# yvbT – Uncharacterized protein YvbT, Bacillus subtilis

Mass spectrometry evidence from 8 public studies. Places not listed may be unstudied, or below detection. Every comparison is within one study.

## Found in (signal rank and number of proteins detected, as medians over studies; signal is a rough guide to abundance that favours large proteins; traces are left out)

- spores and germinating cells	no. 800 of 1500 (1 study)
- spores	no. 820 of 1500 (2 studies, 690 to 960)
- pellicle biofilm	no. 1200 of 2500 (1 study)
- cultured cells	no. 1100 of 1800 (4 studies, 800 to 1500)

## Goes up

- ymcA deletion vs (p)ppGpp0 parent, late exponential phase, in Bacillus subtilis 168 cells grown in LB: 3× (n=4)
- 20 h vs 8 h of biofilm growth, in pellicle biofilm of Bacillus subtilis NCIB 3610: 2.4× (n=3)
- 32 h vs 8 h of biofilm growth, in pellicle biofilm of Bacillus subtilis NCIB 3610: 1.9× (n=3)